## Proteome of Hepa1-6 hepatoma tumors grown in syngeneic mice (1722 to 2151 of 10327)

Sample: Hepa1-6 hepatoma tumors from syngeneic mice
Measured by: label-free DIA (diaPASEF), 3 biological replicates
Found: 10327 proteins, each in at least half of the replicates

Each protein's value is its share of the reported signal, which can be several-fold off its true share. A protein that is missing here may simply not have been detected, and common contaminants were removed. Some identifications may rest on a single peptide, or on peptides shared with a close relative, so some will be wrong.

gene_name	accession	description	amount (ppm)
Dync1li2	Q6PDL0	Cytoplasmic dynein 1 light intermediate chain 2	92
Gale	Q8R059	UDP-glucose 4-epimerase	92
Gvin1	Q80SU7	Interferon-induced very large GTPase 1	92
Tomm40	Q9QYA2	Mitochondrial import receptor subunit TOM40 homolog	92
Oxsr1	Q6P9R2	Serine/threonine-protein kinase OSR1	92
Smarcc2	Q6PDG5	SWI/SNF complex subunit SMARCC2	92
Nup88	Q8CEC0	Nuclear pore complex protein Nup88	92
Ppp3ca	P63328	Protein phosphatase 3 catalytic subunit alpha	92
Mccc1	Q99MR8	Methylcrotonoyl-CoA carboxylase subunit alpha, mitochondrial	92
Sephs1	Q8BH69	Selenide, water dikinase 1	92
Tubal3	Q3UX10	Tubulin alpha chain-like 3	92
Safb2	Q80YR5	Scaffold attachment factor B2	91
Carhsp1	Q9CR86	Calcium-regulated heat stable protein 1	91
Alcam	Q61490	CD166 antigen	91
Lamb1	P02469	Laminin subunit beta-1	91
Itih2	Q61703	Inter-alpha-trypsin inhibitor heavy chain H2	91
Lrrfip1	Q3UZ39	Leucine-rich repeat flightless-interacting protein 1	91
P4ha2	Q60716	Prolyl 4-hydroxylase subunit alpha-2	91
Cers2	Q924Z4	Ceramide synthase 2	91
Atp6v1c1	Q9Z1G3	V-type proton ATPase subunit C 1	91
Ppfibp1	Q8C8U0	Liprin-beta-1	90
Ciapin1	Q8WTY4	Anamorsin	90
Habp2	Q8K0D2	Factor VII-activating protease	90
Safb	D3YXK2	Scaffold attachment factor B1	90
Snap23	O09044	Synaptosomal-associated protein 23	90
Camk2d	Q6PHZ2	Calcium/calmodulin-dependent protein kinase type II subunit delta	90
Comtd1	Q8BIG7	Catechol O-methyltransferase domain-containing protein 1	90
Dync1li1	Q8R1Q8	Cytoplasmic dynein 1 light intermediate chain 1	90
Cpsf6	Q6NVF9	Cleavage and polyadenylation specificity factor subunit 6	90
Mtnd1	P03888	NADH-ubiquinone oxidoreductase chain 1	90
Phf5a	P83870	PHD finger-like domain-containing protein 5A	90
Lsm2	O35900	U6 snRNA-associated Sm-like protein LSm2	89
Cbx1	P83917	Chromobox protein homolog 1	89
Eif2b5	Q8CHW4	Translation initiation factor eIF2B subunit epsilon	89
Eps15l1	Q60902	Epidermal growth factor receptor substrate 15-like 1	89
Adar	Q99MU3	Double-stranded RNA-specific adenosine deaminase	89
Gbp3	Q61107	Guanylate-binding protein 3	89
Nipsnap1	O55125	Protein NipSnap homolog 1	89
Ndufs7	Q9DC70	NADH dehydrogenase [ubiquinone] iron-sulfur protein 7, mitochondrial	89
Gsta3	P30115	Glutathione S-transferase A3	89
Crebzf	Q91ZR3	CREB/ATF bZIP transcription factor	89
Tmco1	Q921L3	Calcium load-activated calcium channel	89
Cdk4	P30285	Cyclin-dependent kinase 4	89
Prc1	Q99K43	Protein regulator of cytokinesis 1	88
Mrps27	Q8BK72	Small ribosomal subunit protein mS27	88
Acta1	P68134	Actin, alpha skeletal muscle	88
Timm10	P62073	Mitochondrial import inner membrane translocase subunit Tim10	88
Tbcb	Q9D1E6	Tubulin-folding cofactor B	88
Mrps6	P58064	Small ribosomal subunit protein bS6m	88
Unc119b	Q8C4B4	Protein unc-119 homolog B	88
Bcas2	Q9D287	Pre-mRNA-splicing factor SPF27	88
Asap2	Q7SIG6	Arf-GAP with SH3 domain, ANK repeat and PH domain-containing protein 2	88
Tes	P47226	Testin	88
Sec61a2	Q9JLR1	Protein transport protein Sec61 subunit alpha isoform 2	88
Srp54	P14576	Signal recognition particle subunit SRP54	88
Eppk1	Q8R0W0	Epiplakin	88
Rela	Q04207	Transcription factor p65	88
Ddx27	Q921N6	Probable ATP-dependent RNA helicase DDX27	87
Rnps1	Q99M28	RNA-binding protein with serine-rich domain 1	87
Naga	Q9QWR8	Alpha-N-acetylgalactosaminidase	87
Cops5	O35864	COP9 signalosome complex subunit 5	87
Ap3m1	Q9JKC8	AP-3 complex subunit mu-1	87
Stat6	P52633	Signal transducer and transcription activator 6	87
Pno1	Q9CPS7	RNA-binding protein PNO1	87
Ilk	O55222	Scaffold protein ILK	87
Ubl3	Q9Z2M6	Ubiquitin-like protein 3	87
Ceacam1	P31809	Cell adhesion molecule CEACAM1	87
Pbdc1	Q9D0B6	Protein PBDC1	87
Glul	P15105	Glutamine synthetase	87
Trim25	Q61510	E3 ubiquitin/ISG15 ligase TRIM25	87
Nhp2	Q9CRB2	H/ACA ribonucleoprotein complex subunit 2	86
Taok3	Q8BYC6	Serine/threonine-protein kinase TAO3	86
Rbm12	Q8R4X3	RNA-binding protein 12	86
Hmox2	O70252	Heme oxygenase 2	86
Lypla2	Q9WTL7	Acyl-protein thioesterase 2	86
Ccar2	Q8VDP4	Cell cycle and apoptosis regulator protein 2	86
Ap1s1	P61967	AP-1 complex subunit sigma-1A	86
Tigd5	Q499M4	Tigger transposable element derived 5	86
M6pr	P24668	Cation-dependent mannose-6-phosphate receptor	86
Cab39	Q06138	Calcium-binding protein 39	86
Efl1	Q8C0D5	Elongation factor-like GTPase 1	86
Ncln	Q8VCM8	BOS complex subunit NCLN	86
Nmi	O35309	N-myc-interactor	86
Acadsb	Q9DBL1	Short/branched chain specific acyl-CoA dehydrogenase, mitochondrial	86
Xdh	Q00519	Xanthine dehydrogenase/oxidase	86
Mtco1	P00397	Cytochrome c oxidase subunit 1	86
Hnrnpll	Q921F4	Heterogeneous nuclear ribonucleoprotein L-like	86
Mrpl21	Q9D1N9	Large ribosomal subunit protein bL21m	85
Wdr5	P61965	WD repeat-containing protein 5	85
Emc3	Q99KI3	ER membrane protein complex subunit 3	85
Itgb4	A2A863	Integrin beta-4	85
Itga2	Q62469	Integrin alpha-2	85
Pea15	Q62048	Astrocytic phosphoprotein PEA-15	85
Tmem14c	Q9CQN6	Transmembrane protein 14C	85
Erbb2	P70424	Receptor tyrosine-protein kinase erbB-2	85
Aox3	G3X982	Aldehyde oxidase 3	85
Cad	B2RQC6	Multifunctional protein CAD	85
Ripk1	Q60855	Receptor-interacting serine/threonine-protein kinase 1	85
Srp68	Q8BMA6	Signal recognition particle subunit SRP68	85
Rrp9	Q91WM3	U3 small nucleolar RNA-interacting protein 2	85
Slc30a7	Q9JKN1	Zinc transporter 7	85
Bles03	Q8VD62	UPF0696 protein C11orf68 homolog	85
Fdxr	Q61578	NADPH:adrenodoxin oxidoreductase, mitochondrial	85
Rad21	Q61550	Double-strand-break repair protein rad21 homolog	84
Uba6	Q8C7R4	Ubiquitin-like modifier-activating enzyme 6	84
Mrps23	Q8VE22	Small ribosomal subunit protein mS23	84
Usp39	Q3TIX9	Ubiquitin carboxyl-terminal hydrolase 39	84
Exosc6	Q8BTW3	Exosome complex component MTR3	84
C1qb	P14106	Complement C1q subcomponent subunit B	84
Tmem33	Q9CR67	Transmembrane protein 33	84
Mrps5	Q99N87	Small ribosomal subunit protein uS5m	84
Golm1	Q91XA2	Golgi membrane protein 1	84
Card9	A2AIV8	Caspase recruitment domain-containing protein 9	83
Rab8b	P61028	Ras-related protein Rab-8B	83
Hmgb2	P30681	High mobility group protein B2	83
Ppih	Q9D868	Peptidyl-prolyl cis-trans isomerase H	83
Eif2ak4	Q9QZ05	eIF-2-alpha kinase GCN2	83
Cyth1	Q9QX11	Cytohesin-1	83
Pes1	Q9EQ61	Pescadillo homolog	83
Lsm6	P62313	U6 snRNA-associated Sm-like protein LSm6	83
Dhrs1	Q99L04	Dehydrogenase/reductase SDR family member 1	83
Sh3glb1	Q9JK48	Endophilin-B1	83
Lemd2	Q6DVA0	LEM domain-containing protein 2	83
Chp1	P61022	Calcineurin B homologous protein 1	83
Gspt1	Q8R050	Eukaryotic peptide chain release factor GTP-binding subunit ERF3A	83
Aldh1a7	O35945	Aldehyde dehydrogenase, cytosolic 1	83
Tbcd	Q8BYA0	Tubulin-specific chaperone D	83
Ctsc	P97821	Dipeptidyl peptidase 1	83
Galnt11	Q921L8	Polypeptide N-acetylgalactosaminyltransferase 11	82
Ppp1r12b	Q8BG95	Protein phosphatase 1 regulatory subunit 12B	82
Scaf8	Q6DID3	SR-related and CTD-associated factor 8	82
Aip	O08915	AH receptor-interacting protein	82
Supt5h	O55201	Transcription elongation factor SPT5	82
Scyl2	Q8CFE4	SCY1-like protein 2	82
Mettl1	Q9Z120	tRNA (guanine-N(7)-)-methyltransferase	82
Cgnl1	Q6AW69	Cingulin-like protein 1	82
Cul2	Q9D4H8	Cullin-2	82
Abi1	Q8CBW3	Abl interactor 1	82
Smap2	Q7TN29	Stromal membrane-associated protein 2	82
Dctn1	O08788	Dynactin subunit 1	82
Ube3a	O08759	Ubiquitin-protein ligase E3A	82
Lgmn	O89017	Legumain	82
Thop1	Q8C1A5	Thimet oligopeptidase	82
Isoc1	Q91V64	Isochorismatase domain-containing protein 1	81
Ppp2ca	P63330	Serine/threonine-protein phosphatase 2A catalytic subunit alpha isoform	81
Pgam5	Q8BX10	Serine/threonine-protein phosphatase PGAM5, mitochondrial	81
Mcpt2	P15119	Mast cell protease 2	81
Nid2	O88322	Nidogen-2	81
Atp6v1f	Q9D1K2	V-type proton ATPase subunit F	81
Carmil3	Q3UFQ8	Capping protein, Arp2/3 and myosin-I linker protein 3	81
Bola2	Q8BGS2	BolA-like protein 2	81
Apoh	Q01339	Beta-2-glycoprotein 1	81
Gpx2	Q9JHC0	Glutathione peroxidase 2	81
Bcl2l13	P59017	Bcl-2-like protein 13	81
Nubp1	Q9R060	Cytosolic Fe-S cluster assembly factor NUBP1	81
Ostf1	Q62422	Osteoclast-stimulating factor 1	81
Cspg4	Q8VHY0	Chondroitin sulfate proteoglycan 4	81
Gatd3	Q9D172	Glutamine amidotransferase-like class 1 domain-containing protein 3, mitochondrial	81
Src	P05480	Proto-oncogene tyrosine-protein kinase Src	81
Dhrs7b	Q99J47	Dehydrogenase/reductase SDR family member 7B	80
Atp2b1	G5E829	Plasma membrane calcium-transporting ATPase 1	80
Dctn5	Q9QZB9	Dynactin subunit 5	80
Sf3a2	Q62203	Splicing factor 3A subunit 2	80
Copg2	Q9QXK3	Coatomer subunit gamma-2	80
Itsn2	Q9Z0R6	Intersectin-2	80
Vac14	Q80WQ2	Protein VAC14 homolog	80
Tnpo3	Q6P2B1	Transportin-3	80
Mrps22	Q9CXW2	Small ribosomal subunit protein mS22	80
Hspb3	Q9QZ57	Heat shock protein beta-3	80
Raver1	Q9CW46	Ribonucleoprotein PTB-binding 1	80
Ercc3	P49135	General transcription and DNA repair factor IIH helicase/translocase subunit XPB	80
Map2k4	P47809	Dual specificity mitogen-activated protein kinase kinase 4	80
Csnk1a1	Q8BK63	Casein kinase I isoform alpha	80
Gss	P51855	Glutathione synthetase	80
P01631	P01631	Ig kappa chain V-II region 26-10	80
A1bg	Q19LI2	Alpha-1B-glycoprotein	79
Atp6v1h	Q8BVE3	V-type proton ATPase subunit H	79
Cul3	Q9JLV5	Cullin-3	79
Clptm1	Q8VBZ3	Putative lipid scramblase CLPTM1	79
Wdr26	Q8C6G8	WD repeat-containing protein 26	79
Plpbp	Q9Z2Y8	Pyridoxal phosphate homeostasis protein	79
Ccdc47	Q9D024	PAT complex subunit CCDC47	79
Lsm4	Q9QXA5	U6 snRNA-associated Sm-like protein LSm4	79
Lamtor4	Q8CF66	Ragulator complex protein LAMTOR4	79
Sh3kbp1	Q8R550	SH3 domain-containing kinase-binding protein 1	79
Bag6	Q9Z1R2	Large proline-rich protein BAG6	79
Rala	P63321	Ras-related protein Ral-A	79
Babam1	Q3UI43	BRISC and BRCA1-A complex member 1	79
Ipo9	Q91YE6	Importin-9	79
Ppa2	Q91VM9	Inorganic pyrophosphatase 2, mitochondrial	79
Gclm	O09172	Glutamate--cysteine ligase regulatory subunit	79
Smarcb1	Q9Z0H3	SWI/SNF-related matrix-associated actin-dependent regulator of chromatin subfamily B member 1	79
Cdc37	Q61081	Hsp90 co-chaperone Cdc37	79
Ube2v2	Q9D2M8	Ubiquitin-conjugating enzyme E2 variant 2	79
Acacb	E9Q4Z2	Acetyl-CoA carboxylase 2	79
Cpox	P36552	Oxygen-dependent coproporphyrinogen-III oxidase, mitochondrial	79
Rab11fip5	Q8R361	Rab11 family-interacting protein 5	78
Mccc2	Q3ULD5	Methylcrotonoyl-CoA carboxylase beta chain, mitochondrial	78
C1qc	Q02105	Complement C1q subcomponent subunit C	78
Brpf1	B2RRD7	Peregrin	78
Fhip2a	Q8CDM8	FHF complex subunit HOOK interacting protein 2A	78
Myh7	Q91Z83	Myosin-7	78
Galnt1	O08912	Polypeptide N-acetylgalactosaminyltransferase 1	78
Ufd1	P70362	Ubiquitin recognition factor in ER-associated degradation protein 1	78
Ndufa7	Q9Z1P6	NADH dehydrogenase [ubiquinone] 1 alpha subcomplex subunit 7	78
Ppic	P30412	Peptidyl-prolyl cis-trans isomerase C	78
Vav3	Q9R0C8	Guanine nucleotide exchange factor VAV3	78
Pfdn1	Q9CWM4	Prefoldin subunit 1	78
Bst2	Q8R2Q8	Bone marrow stromal antigen 2	78
Pgm3	Q9CYR6	Phosphoacetylglucosamine mutase	78
Nip7	Q9CXK8	60S ribosome subunit biogenesis protein NIP7 homolog	78
Hspa14	Q99M31	Heat shock 70 kDa protein 14	78
Evl	P70429	Ena/VASP-like protein	78
Hspb8	Q9JK92	Heat shock protein beta-8	78
Lbp	Q61805	Lipopolysaccharide-binding protein	78
Plgrkt	Q9D3P8	Plasminogen receptor (KT)	78
Chrna4	O70174	Neuronal acetylcholine receptor subunit alpha-4	77
Pura	P42669	Transcriptional activator protein Pur-alpha	77
Stk38l	Q7TSE6	Serine/threonine-protein kinase 38-like	77
Metap1	Q8BP48	Methionine aminopeptidase 1	77
Ppp1r18	Q8BQ30	Phostensin	77
Tmem167a	Q9CR64	Protein kish-A	77
Brf2	Q3UAW9	Transcription factor IIIB 50 kDa subunit	77
Ociad1	Q9CRD0	OCIA domain-containing protein 1	77
Tial1	P70318	Nucleolysin TIAR	77
Anp32e	P97822	Acidic leucine-rich nuclear phosphoprotein 32 family member E	77
Nup160	Q9Z0W3	Nuclear pore complex protein Nup160	77
Cdkn2aip	Q8BI72	CDKN2A-interacting protein	77
Hdhd3	Q9CYW4	Haloacid dehalogenase-like hydrolase domain-containing protein 3	77
Pde2a	Q922S4	cGMP-dependent 3',5'-cyclic phosphodiesterase	77
Crk	Q64010	Adapter molecule crk	77
Ifi30	Q9ESY9	Gamma-interferon-inducible lysosomal thiol reductase	77
Aga	Q64191	N(4)-(beta-N-acetylglucosaminyl)-L-asparaginase	77
Dcakd	Q8BHC4	Dephospho-CoA kinase domain-containing protein	77
Cdk2	P97377	Cyclin-dependent kinase 2	77
Dnaja4	Q9JMC3	DnaJ homolog subfamily A member 4	77
Slc29a1	Q9JIM1	Equilibrative nucleoside transporter 1	77
Fetub	Q9QXC1	Fetuin-B	77
Ctps2	P70303	CTP synthase 2	77
Bin1	O08539	Myc box-dependent-interacting protein 1	77
Gstm3	P19639	Glutathione S-transferase Mu 3	76
Cox6c	Q9CPQ1	Cytochrome c oxidase subunit 6C	76
Slc1a5	P51912	Neutral amino acid transporter B(0)	76
Bst1	Q64277	ADP-ribosyl cyclase/cyclic ADP-ribose hydrolase 2	76
Sqstm1	Q64337	Sequestosome-1	76
Stxbp2	Q64324	Syntaxin-binding protein 2	76
Tars2	Q3UQ84	Threonine--tRNA ligase, mitochondrial	76
Gfer	P56213	FAD-linked sulfhydryl oxidase ALR	76
Osbp	Q3B7Z2	Oxysterol-binding protein 1	76
S100a11	P50543	Protein S100-A11	76
Arfgef1	G3X9K3	Brefeldin A-inhibited guanine nucleotide-exchange protein 1	76
Cnot10	Q8BH15	CCR4-NOT transcription complex subunit 10	76
Cnih4	Q9CX13	Protein cornichon homolog 4	76
Kpna6	O35345	Importin subunit alpha-7	76
Cd63	P41731	CD63 antigen	76
Mecr	Q9DCS3	Enoyl-[acyl-carrier-protein] reductase, mitochondrial	76
Itga7	Q61738	Integrin alpha-7	76
Uchl3	Q9JKB1	Ubiquitin carboxyl-terminal hydrolase isozyme L3	76
Trim47	Q8C0E3	E3 ubiquitin-protein ligase TRIM47	75
Larp7	Q05CL8	La-related protein 7	75
Gtpbp4	Q99ME9	GTP-binding protein 4	75
Mpp1	P70290	55 kDa erythrocyte membrane protein	75
Cd68	P31996	Macrosialin	75
Akap8	Q9DBR0	A-kinase anchor protein 8	75
Abhd14b	Q8VCR7	Putative protein-lysine deacylase ABHD14B	75
Exosc2	Q8VBV3	Exosome complex component RRP4	75
Rnf114	Q9ET26	E3 ubiquitin-protein ligase RNF114	75
Ppat	Q8CIH9	Amidophosphoribosyltransferase	75
Lims1	Q99JW4	LIM and senescent cell antigen-like-containing domain protein 1	75
Bola1	Q9D8S9	BolA-like protein 1	75
Nup54	Q8BTS4	Nuclear pore complex protein Nup54	75
Dpp7	Q9ET22	Dipeptidyl peptidase 2	75
Tmtc3	Q8BRH0	Protein O-mannosyl-transferase TMTC3	75
Faf1	P54731	FAS-associated factor 1	75
Ppp5c	Q60676	Serine/threonine-protein phosphatase 5	75
Ubqln2	Q9QZM0	Ubiquilin-2	75
Ahcyl2	Q68FL4	Putative adenosylhomocysteinase 3	75
Ctsa	P16675	Lysosomal protective protein	75
Ckb	Q04447	Creatine kinase B-type	75
Smcr8	Q3UMB5	Guanine nucleotide exchange protein SMCR8	75
Pqbp1	Q91VJ5	Polyglutamine-binding protein 1	74
Flot2	Q60634	Flotillin-2	74
Ank1	Q02357	Ankyrin-1	74
Cpt1a	P97742	Carnitine O-palmitoyltransferase 1, liver isoform	74
Adk	P55264	Adenosine kinase	74
Plin2	P43883	Perilipin-2	74
Nme3	Q9WV85	Nucleoside diphosphate kinase 3	74
Kif3b	Q61771	Kinesin-like protein KIF3B	74
Dab2	P98078	Disabled homolog 2	74
Lzic	Q8K3C3	Protein LZIC	74
Coro7	Q9D2V7	Coronin-7	74
Pip4k2c	Q91XU3	Phosphatidylinositol 5-phosphate 4-kinase type-2 gamma	74
Bysl	O54825	Bystin	74
Skic8	Q9ERF3	Superkiller complex protein 8	74
Ppp1r12a	Q9DBR7	Protein phosphatase 1 regulatory subunit 12A	74
Ppm1b	P36993	Protein phosphatase 1B	74
Appl2	Q8K3G9	DCC-interacting protein 13-beta	74
Prpf3	Q922U1	U4/U6 small nuclear ribonucleoprotein Prp3	74
Opa1	P58281	Dynamin-like GTPase OPA1, mitochondrial	74
Cd47	Q61735	Leukocyte surface antigen CD47	74
Krr1	Q8BGA5	KRR1 small subunit processome component homolog	74
Arglu1	Q3UL36	Arginine and glutamate-rich protein 1	74
Robo1	O89026	Roundabout homolog 1	74
Acin1	Q9JIX8	Apoptotic chromatin condensation inducer in the nucleus	74
Emc2	Q9CRD2	ER membrane protein complex subunit 2	73
Hs1bp3	Q3TC93	HCLS1-binding protein 3	73
Pip4p2	Q9CZX7	Type 2 phosphatidylinositol 4,5-bisphosphate 4-phosphatase	73
Tbc1d15	Q9CXF4	TBC1 domain family member 15	73
Napg	Q9CWZ7	Gamma-soluble NSF attachment protein	73
Adsl	P54822	Adenylosuccinate lyase	73
Ubap2l	Q80X50	Ubiquitin-associated protein 2-like	73
Eif2b1	Q99LC8	Translation initiation factor eIF2B subunit alpha	73
Mfsd10	Q9D2V8	Major facilitator superfamily domain-containing protein 10	73
Eif1ax	Q8BMJ3	Eukaryotic translation initiation factor 1A, X-chromosomal	73
Mtrex	Q9CZU3	Exosome RNA helicase MTR4	73
Cd151	O35566	CD151 antigen	73
Ppil1	Q9D0W5	Peptidyl-prolyl cis-trans isomerase-like 1	73
Afg3l1	Q920A7	Mitochondrial inner membrane m-AAA protease component AFG3L1	73
Itpa	Q9D892	Inosine triphosphate pyrophosphatase	73
Rps6kb2	Q9Z1M4	Ribosomal protein S6 kinase beta-2	73
Mki67	E9PVX6	Proliferation marker protein Ki-67	73
Gbp6	A0A0G2JDV3	Guanylate-binding protein 6	73
Poldip2	Q91VA6	Polymerase delta-interacting protein 2	72
Kif3a	P28741	Kinesin-like protein KIF3A	72
Myl4	P09541	Myosin light chain 4	72
Eps8	Q08509	Epidermal growth factor receptor kinase substrate 8	72
Pdxk	Q8K183	Pyridoxal kinase	72
Stk4	Q9JI11	Serine/threonine-protein kinase 4	72
Yars1	Q91WQ3	Tyrosine--tRNA ligase, cytoplasmic	72
Cybc1	Q3TYS2	Cytochrome b-245 chaperone 1	72
Rpf2	Q9JJ80	Ribosome production factor 2 homolog	72
Oasl1	Q8VI94	2'-5'-oligoadenylate synthase-like protein 1	72
Nup214	Q80U93	Nuclear pore complex protein Nup214	72
RTRAF	Q9CQE8	RNA transcription, translation and transport factor protein	72
Sorbs2	Q3UTJ2	Sorbin and SH3 domain-containing protein 2	72
Inf2	Q0GNC1	Inverted formin-2	72
Cnpy4	Q8BQ47	Protein canopy homolog 4	72
Igf2bp3	Q9CPN8	Insulin-like growth factor 2 mRNA-binding protein 3	72
Dpysl3	Q62188	Dihydropyrimidinase-related protein 3	72
Glrx5	Q80Y14	Glutaredoxin-related protein 5, mitochondrial	72
Mrps15	Q9DC71	Small ribosomal subunit protein uS15m	72
Tmem254	P0DN89	Transmembrane protein 254	72
Smarca2	Q6DIC0	SWI/SNF-related matrix-associated actin-dependent regulator of chromatin subfamily A member 2	72
Bcl2l1	Q64373	Bcl-2-like protein 1	72
Zc3h11a	Q6NZF1	Zinc finger CCCH domain-containing protein 11A	72
Scpep1	Q920A5	Retinoid-inducible serine carboxypeptidase	72
Rpl29	P47915	Large ribosomal subunit protein eL29	72
Troap	B7ZNG4	Tastin	72
Rap1gds1	E9Q912	Rap1 GTPase-GDP dissociation stimulator 1	72
Apoo	Q9DCZ4	MICOS complex subunit Mic26	72
H2az1/H2az2	P0C0S6	Histone H2A.Z	72
Ndufb9	Q9CQJ8	NADH dehydrogenase [ubiquinone] 1 beta subcomplex subunit 9	71
Imp4	Q8VHZ7	U3 small nucleolar ribonucleoprotein protein IMP4	71
Mrpl37	Q921S7	Large ribosomal subunit protein mL37	71
Emc7	Q9EP72	Endoplasmic reticulum membrane protein complex subunit 7	71
Crtap	Q9CYD3	Cartilage-associated protein	71
Git1	Q68FF6	ARF GTPase-activating protein GIT1	71
Tmlhe	Q91ZE0	Trimethyllysine dioxygenase, mitochondrial	71
Tsr1	Q5SWD9	Pre-rRNA-processing protein TSR1 homolog	71
Sart3	Q9JLI8	Spliceosome associated factor 3, U4/U6 recycling protein	71
Bclaf1	Q8K019	Bcl-2-associated transcription factor 1	71
Tnks1bp1	P58871	182 kDa tankyrase-1-binding protein	71
Dhodh	O35435	Dihydroorotate dehydrogenase (quinone), mitochondrial	71
Higd1a	Q9JLR9	HIG1 domain family member 1A, mitochondrial	71
Fkbp11	Q9D1M7	Peptidyl-prolyl cis-trans isomerase FKBP11	71
Myo1e	E9Q634	Unconventional myosin-Ie	71
Nudt5	Q9JKX6	ADP-sugar pyrophosphatase	71
Crkl	P47941	Crk-like protein	71
Cyb5r1	Q9DB73	NADH-cytochrome b5 reductase 1	71
Tra2a	Q6PFR5	Transformer-2 protein homolog alpha	71
Tinagl1	Q99JR5	Tubulointerstitial nephritis antigen-like	71
Pals2	Q9JLB0	Protein PALS2	71
Polr1c	P52432	DNA-directed RNA polymerases I and III subunit RPAC1	71
Myef2	Q8C854	Myelin expression factor 2	71
Baz1b	Q9Z277	Tyrosine-protein kinase BAZ1B	71
Tns1	E9Q0S6	Tensin-1	71
Gpd1l	Q3ULJ0	Glycerol-3-phosphate dehydrogenase 1-like protein	71
Paip1	Q8VE62	Polyadenylate-binding protein-interacting protein 1	71
Alox15	P39654	Polyunsaturated fatty acid lipoxygenase ALOX15	70
Map2k1	P31938	Dual specificity mitogen-activated protein kinase kinase 1	70
Gnpnat1	Q9JK38	Glucosamine 6-phosphate N-acetyltransferase	70
Ndufb11	O09111	NADH dehydrogenase [ubiquinone] 1 beta subcomplex subunit 11, mitochondrial	70
Tmem205	Q91XE8	Transmembrane protein 205	70
Rbm25	B2RY56	RNA-binding protein 25	70
U2af1l4	Q8BGJ9	Splicing factor U2AF 26 kDa subunit	70
Cops8	Q8VBV7	COP9 signalosome complex subunit 8	70
Plbd1	Q8VCI0	Phospholipase B-like 1	70
Pfkm	P47857	ATP-dependent 6-phosphofructokinase, muscle type	70
Atp5mk	Q78IK2	ATP synthase F(0) complex subunit k, mitochondrial	70
Pwwp2b	E9Q9M8	PWWP domain-containing protein 2B	70
Prpf38a	Q4FK66	Pre-mRNA-splicing factor 38A	70
P3h1	Q3V1T4	Prolyl 3-hydroxylase 1	70
Eps15	P42567	Epidermal growth factor receptor substrate 15	70
Polr2f	P61219	DNA-directed RNA polymerases I, II, and III subunit RPABC2	70
Armc1	Q9D7A8	Armadillo repeat-containing protein 1	70
Chmp1b1	Q99LU0	Charged multivesicular body protein 1B1	70
Arhgef7	Q9ES28	Rho guanine nucleotide exchange factor 7	70
Isg20	Q9JL16	Interferon-stimulated gene 20 kDa protein	70
Hmgcs1	Q8JZK9	Hydroxymethylglutaryl-CoA synthase, cytoplasmic	70
Crat	P47934	Carnitine O-acetyltransferase	70
Brcc3dc	Q7M757	Lys-63-specific deubiquitinase BRCC36-like	69
Fbxo6	Q9QZN4	F-box only protein 6	69
Ppp4c	P97470	Serine/threonine-protein phosphatase 4 catalytic subunit	69
Pccb	Q99MN9	Propionyl-CoA carboxylase beta chain, mitochondrial	69
Nup35	Q8R4R6	Nucleoporin NUP35	69
Gnpda1	O88958	Glucosamine-6-phosphate deaminase 1	69
Mvd	Q99JF5	Diphosphomevalonate decarboxylase	69
Nceh1	Q8BLF1	Neutral cholesterol ester hydrolase 1	69
Stt3b	Q3TDQ1	Dolichyl-diphosphooligosaccharide--protein glycosyltransferase subunit STT3B	69
Tmed4	Q8R1V4	Transmembrane emp24 domain-containing protein 4	69
Lactb2	Q99KR3	Endoribonuclease LACTB2	69
Ptpn1	P35821	Tyrosine-protein phosphatase non-receptor type 1	69
Igbp1	Q61249	Immunoglobulin-binding protein 1	69
Usp10	P52479	Ubiquitin carboxyl-terminal hydrolase 10	69
Ncoa5	Q91W39	Nuclear receptor coactivator 5	69
Stag2	O35638	Cohesin subunit SA-2	69
Septin8	Q8CHH9	Septin-8	69
Lmf2	Q8C3X8	Lipase maturation factor 2	69
Cd36	Q08857	Platelet glycoprotein 4	69
Idi1	P58044	Isopentenyl-diphosphate Delta-isomerase 1	69
Cyp51a1	Q8K0C4	Lanosterol 14-alpha demethylase	69
Mta3	Q924K8	Metastasis-associated protein MTA3	68
Bop1	P97452	Ribosome biogenesis protein BOP1	68
Pabpn1	Q8CCS6	Polyadenylate-binding protein 2	68
Rigi	Q6Q899	Antiviral innate immune response receptor RIG-I	68
Polr2h	Q923G2	DNA-directed RNA polymerases I, II, and III subunit RPABC3	68
Tbrg4	Q91YM4	FAST kinase domain-containing protein 4	68
Aarsd1	Q3THG9	Alanyl-tRNA editing protein Aarsd1	68
Tmem214	Q8BM55	Transmembrane protein 214	68
Sparc	P07214	SPARC	68